## Small ribosomal subunit protein eS25 (rps25), Danio rerio [Q6PBI5]

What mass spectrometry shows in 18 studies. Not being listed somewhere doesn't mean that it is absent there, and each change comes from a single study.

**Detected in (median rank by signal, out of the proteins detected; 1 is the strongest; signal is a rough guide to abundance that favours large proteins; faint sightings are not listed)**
• larval trunk: no. 100 of 5700 (1 study)
• endothelial cells: no. 100 of 2000 (1 study)
• liver: no. 170 of 3000 (2 studies, 81 to 260)
• brain: no. 110 of 800 (1 study)
• PAC2 cells: no. 320 of 6400 (1 study)
• larva: no. 250 of 3700 (2 studies, 150 to 350)
• embryo: no. 520 of 5700 (2 studies, 110 to 940)
• atrium: no. 640 of 5300 (1 study)
• ventricle: no. 730 of 5000 (1 study)
• testis: no. 410 of 1100 (1 study)
• eye: no. 530 of 1700 (2 studies, 360 to 690)
• gastrointestinal tract: no. 570 of 1700 (1 study)
• gut: no. 310 of 480 (1 study)
• sperm: no. 1400 of 4700 (1 study)
• heart: no. 810 of 1200 (1 study)

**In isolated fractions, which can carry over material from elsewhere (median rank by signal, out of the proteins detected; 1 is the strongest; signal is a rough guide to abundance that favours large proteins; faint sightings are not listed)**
• lens, cortex: no. 94 of 1600 (1 study)
• lens, nucleus: no. 160 of 1500 (1 study)

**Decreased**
• bbs1 knockout vs wild type — whole eyes of adult zebrafish — 3× (n=4)